== Arabidopsis thaliana BGAL7 – Beta-galactosidase 7 ==

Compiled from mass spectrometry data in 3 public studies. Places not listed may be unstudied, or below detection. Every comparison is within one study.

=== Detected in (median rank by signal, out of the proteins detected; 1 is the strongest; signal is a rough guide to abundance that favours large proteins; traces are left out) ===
* mature pollen | no. 180 of 3700 (1 study)
* seed | no. 4800 of 7800 (1 study)

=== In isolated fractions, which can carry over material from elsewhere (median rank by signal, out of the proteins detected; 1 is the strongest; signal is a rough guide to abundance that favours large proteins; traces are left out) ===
* inflorescence, nuclei-enriched extract | no. 240 of 3200 (1 study)